# Aldh1b1 – Aldehyde dehydrogenase X, mitochondrial, Mus musculus (entries 1 to 174 of 348)

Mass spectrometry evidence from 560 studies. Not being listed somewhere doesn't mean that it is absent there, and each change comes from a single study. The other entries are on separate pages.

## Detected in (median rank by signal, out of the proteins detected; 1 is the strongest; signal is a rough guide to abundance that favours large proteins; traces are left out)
- small intestine epithelium | no. 20 of 4200 (2 studies, 9 to 30)
- colon crypt stem cells | no. 16 of 1600 (1 study)
- intestinal epithelial cells | no. 52 of 7300 (1 study)
- proximal colon | no. 49 of 5900 (1 study)
- colon absorptive progenitor cells | no. 26 of 1600 (1 study)
- colon epithelial cells | no. 50 of 5800 (4 studies, 19 to 110)
- intestinal organoids | no. 57 of 4600 (3 studies, 26 to 81)
- distal colon | no. 74 of 6000 (1 study)
- colon enterocytes | no. 38 of 1500 (1 study)
- colon secretory progenitor cells | no. 34 of 1100 (1 study)
- colon (Mus musculus with Citrobacter rodentium) | no. 71 of 4700 (1 study)
- ileum | no. 43 of 1600 (3 studies, 32 to 82)
- colon epithelium (Mus musculus with Citrobacter rodentium) | no. 87 of 6300 (1 study)
- colon tuft cells | no. 32 of 830 (1 study)
- pancreatic epithelial cells | no. 85 of 5400 (1 study)
- cecum | no. 76 of 4200 (1 study)
- large intestine | no. 100 of 7300 (1 study)
- jejunum | no. 100 of 4500 (4 studies, 24 to 800)
- ileum (Mus musculus with Schistosoma mansoni) | no. 51 of 1100 (1 study)
- small intestine | no. 130 of 5200 (3 studies, 120 to 220)
- Paneth cells | no. 130 of 4600 (1 study)
- Paneth cells (Mus musculus with Salmonella enterica) | no. 130 of 4600 (1 study)
- intestine | no. 160 of 6000 (4 studies, 84 to 340)
- colon | no. 120 of 3300 (12 studies, middle half 97 to 210)
- right atrium | no. 240 of 5500 (2 studies, 120 to 360)
- left atrium | no. 310 of 5300 (2 studies, 160 to 460)
- hepatocytes | no. 360 of 6600 (3 studies, 110 to 1300)
- colonic mucus | no. 190 of 1500 (1 study)
- liver | no. 320 of 4500 (96 studies, middle half 200 to 440)
- quadriceps muscle | no. 380 of 4000 (1 study)
- cardiac outflow tract | no. 550 of 6200 (1 study)
- bone marrow-derived dendritic cells | no. 400 of 2600 (1 study)
- feces (microbial community with Mus musculus) | no. 220 of 750 (1 study)
- intestinal dendritic cells | no. 200 of 580 (1 study)
- intestinal juice | no. 160 of 360 (1 study)
- Neuro-2a cells | no. 700 of 6900 (3 studies, 490 to 1100)
- intestinal crypts | no. 520 of 3800 (2 studies, 310 to 730)
- testis | no. 590 of 4800 (10 studies, middle half 360 to 750)
- mixed forebrain culture | no. 490 of 3300 (1 study)
- bone marrow-derived dendritic cells (Mus musculus with Murine coronavirus) | no. 450 of 2600 (1 study)
- heart infarct border zone | no. 500 of 2900 (1 study)
- intestinal villus | no. 300 of 1000 (1 study)
- intestinal crypt (Paneth cell-enriched) | no. 310 of 1000 (1 study)
- bone marrow inflammatory monocytes | no. 840 of 6700 (1 study)
- bone marrow monocytes | no. 690 of 4100 (1 study)
- ovary | no. 900 of 6900 (2 studies, 340 to 1500)
- primary hepatocytes | no. 780 of 4900 (2 studies, 730 to 820)
- thalamus | no. 1100 of 8800 (1 study)
- striatum | no. 910 of 4900 (10 studies, middle half 750 to 1000)
- cultured hippocampal neurons | no. 880 of 4400 (1 study)
- liver-recruited macrophages | no. 920 of 4600 (1 study)
- intestinal smooth muscle | no. 450 of 960 (1 study)
- cardiomyocytes | no. 620 of 1800 (3 studies, 520 to 860)
- frontal cortex | no. 1100 of 5400 (2 studies, 770 to 1400)
- hippocampal neurons | no. 1300 of 7300 (2 studies, 930 to 1600)
- thymus | no. 1300 of 7800 (3 studies, 1100 to 1900)
- right ventricle | no. 1100 of 4800 (4 studies, 730 to 1300)
- reprogrammed hepatocytes | no. 950 of 3800 (1 study)
- prefrontal cortex | no. 1200 of 5600 (4 studies, 780 to 1900)
- olfactory bulb | no. 930 of 3600 (3 studies, 640 to 1600)
- heart | no. 950 of 3700 (31 studies, middle half 620 to 1200)
- heart left ventricle | no. 830 of 2900 (7 studies, 140 to 1000)
- nucleus accumbens | no. 680 of 1900 (3 studies, 570 to 800)
- aortic root | no. 790 of 2400 (1 study)
- spleen B cells | no. 1200 of 5900 (2 studies, 810 to 1700)
- NSC-34 cells | no. 1300 of 6300 (1 study)
- T cells | no. 1300 of 6100 (3 studies, 820 to 4800)
- hippocampus | no. 1100 of 4300 (40 studies, middle half 960 to 1400)
- glomerulus | no. 1500 of 7200 (2 studies, 1400 to 1500)
- forebrain excitatory neurons | no. 1200 of 4700 (1 study)
- bone marrow pro/pre-B cells | no. 1100 of 4200 (1 study)
- osteoclasts | no. 1000 of 3400 (1 study)
- muscle | no. 1000 of 3500 (1 study)
- corpus callosum | no. 1300 of 5100 (2 studies, 1100 to 1400)
- macrophages | no. 1400 of 5500 (2 studies, 680 to 2100)
- preosteoclasts | no. 1400 of 5600 (1 study)
- primary neurons | no. 1800 of 9200 (1 study)
- left ventricle | no. 1300 of 4700 (6 studies, 680 to 2000)
- splenic red pulp macrophages | no. 1500 of 6400 (1 study)
- thoracic aorta | no. 1800 of 7900 (1 study)
- spinal cord macrophages | no. 1900 of 8400 (1 study)
- brain | no. 1400 of 4400 (43 studies, middle half 1200 to 1600)
- cerebral cortex | no. 1500 of 4800 (14 studies, middle half 1100 to 1600)
- cortical neurons | no. 1500 of 5200 (8 studies, middle half 1300 to 2000)
- dentate gyrus | no. 1500 of 4700 (1 study)
- spleen | no. 1800 of 7000 (10 studies, middle half 1700 to 2300)
- cortex | no. 1300 of 3400 (4 studies, 360 to 1600)
- hypothalamus | no. 1400 of 3900 (9 studies, middle half 1300 to 1700)
- submandibular gland | no. 1400 of 3900 (1 study)
- sublingual gland | no. 1400 of 3900 (1 study)
- lineage-negative bone marrow cells | no. 1400 of 4000 (1 study)
- hematopoietic progenitor cells | no. 1800 of 6600 (1 study)
- Th17 cells | no. 1800 of 6000 (1 study)
- monocytic MDSCs | no. 1000 of 1900 (1 study)
- MII oocytes | no. 1700 of 5200 (2 studies, 790 to 2600)
- kidney | no. 1800 of 6200 (14 studies, middle half 1400 to 2300)
- hippocampal slice culture | no. 990 of 1800 (1 study)
- naive CD4+ T cells | no. 1500 of 4200 (2 studies, 1200 to 1900)
- ventral tegmental area | no. 1400 of 3200 (1 study)
- cecal contents (microbial community with Mus musculus) | no. 1000 of 1800 (1 study)
- late 1-cell embryo | no. 1800 of 5200 (2 studies, 470 to 3000)
- Hoxb8-derived macrophages | no. 1700 of 5100 (2 studies, 1700 to 1800)
- γδT17 cells | no. 1900 of 6100 (1 study)
- forebrain | no. 2100 of 7600 (1 study)
- sperm | no. 1600 of 4000 (2 studies, 1500 to 1600)
- midbrain | no. 1800 of 5100 (1 study)
- bone marrow-derived macrophages | no. 1900 of 5600 (10 studies, middle half 1600 to 2700)
- stomach | no. 2200 of 7700 (3 studies, 1300 to 2200)
- late 2-cell embryo | no. 1800 of 5200 (2 studies, 720 to 3000)
- dorsal root ganglion macrophages | no. 1200 of 1900 (1 study)
- N9 microglia | no. 2200 of 6300 (1 study)
- cortico-hippocampal neurons | no. 1700 of 3800 (1 study)
- spermatogonia | no. 2400 of 7300 (1 study)
- cortical neurons (Mus musculus with West Nile virus) | no. 1900 of 4800 (1 study)
- AML cells | no. 2100 of 5600 (1 study)
- activated B cells | no. 2500 of 7800 (2 studies, 1900 to 3100)
- lung | no. 2300 of 6000 (16 studies, middle half 1300 to 2700)
- IMG microglial cells | no. 2700 of 7700 (2 studies, 2300 to 3100)
- Hoxb8 progenitor cells | no. 2100 of 4800 (1 study)
- cortical astrocytes | no. 2500 of 6500 (1 study)
- hippocampal graft (Homo sapiens with Mus musculus) | no. 2700 of 7600 (1 study)
- pancreatic islets | no. 2600 of 7200 (4 studies, 2500 to 3200)
- gastruloids | no. 2200 of 5000 (1 study)
- CD8+ T cells | no. 2600 of 6700 (10 studies, middle half 2000 to 3100)
- spinal cord | no. 2300 of 5300 (2 studies, 2100 to 2500)
- fetal liver HSPCs | no. 2000 of 3800 (1 study)
- activated CD4+ T cells | no. 2200 of 4600 (2 studies, 1500 to 2900)
- visceral adipose tissue | no. 2600 of 6300 (2 studies, 380 to 4800)
- pericytes | no. 2300 of 5000 (1 study)
- spleen T cells | no. 1900 of 3300 (1 study)
- T-cell blasts | no. 2200 of 4100 (1 study)
- immortalized bone marrow-derived macrophages | no. 2000 of 3500 (3 studies, 1900 to 2800)
- brain endothelial cells | no. 2600 of 5800 (2 studies, 880 to 4300)
- BV-2 cells | no. 3100 of 8100 (1 study)
- calvaria | no. 2300 of 4600 (1 study)
- forearm bone | no. 2800 of 6400 (1 study)
- bone marrow neutrophils | no. 2200 of 4100 (2 studies, 1800 to 2700)
- naive CD8+ T cells | no. 2400 of 4700 (2 studies, 2300 to 2500)
- brainstem | no. 2000 of 3300 (1 study)
- hippocampal CA pyramidal cell layer | no. 2200 of 3800 (1 study)
- femur | no. 2800 of 6200 (1 study)
- MIN6 cells | no. 3200 of 8300 (1 study)
- blood myeloid cells | no. 2800 of 6000 (1 study)
- muscle-tendon junction | no. 2100 of 3400 (1 study)
- pancreas | no. 3100 of 7400 (2 studies, 2400 to 3900)
- bone marrow | no. 2900 of 6200 (3 studies, 1800 to 4100)
- pelvis | no. 2900 of 6100 (1 study)
- marginal zone B cells | no. 2600 of 4900 (1 study)
- splenic marginal zone B cells | no. 2600 of 4900 (1 study)
- liver sinusoidal endothelial cells | no. 3000 of 6500 (1 study)
- neuroblastoma tumor | no. 3400 of 8200 (2 studies, 2000 to 4800)
- soleus muscle | no. 2600 of 4800 (5 studies, 1700 to 3300)
- lung tumor | no. 2700 of 5000 (2 studies, 2000 to 3400)
- alveolar macrophages | no. 2400 of 4000 (1 study)
- peritoneal macrophages | no. 3100 of 6800 (1 study)
- cultured microglia | no. 3200 of 7000 (1 study)
- B cells | no. 3000 of 6000 (3 studies, 1700 to 3100)
- blood progenitor cells | no. 3500 of 8300 (1 study)
- blood basophils | no. 2400 of 3700 (1 study)
- inhibitory forebrain neurons | no. 2400 of 3800 (1 study)
- Hoxb8-derived neutrophils | no. 2500 of 3900 (1 study)
- circle of Willis | no. 2500 of 4000 (1 study)
- embryonic cerebral cortex | no. 3200 of 6200 (2 studies, 3000 to 3400)
- subcutaneous adipose tissue | no. 3200 of 6200 (2 studies, 2000 to 4500)
- posterior presomitic mesoderm | no. 3600 of 7400 (1 study)
- dentate gyrus granule cell layer | no. 2500 of 3700 (1 study)
- CGR8 cells | no. 3200 of 6000 (1 study)
- RAW264.7 cells | no. 2600 of 3800 (2 studies, 1900 to 3400)
- embryonic stem cells | no. 3300 of 5900 (12 studies, middle half 2700 to 4300)
- round spermatids | no. 3200 of 5200 (1 study)
- cytotoxic T cells | no. 3600 of 6800 (3 studies, 3100 to 4000)
- pluripotent stem cells | no. 3700 of 7000 (1 study)
- cerebellum | no. 3500 of 6300 (2 studies, 3100 to 3900)
- diaphragm | no. 3500 of 6100 (1 study)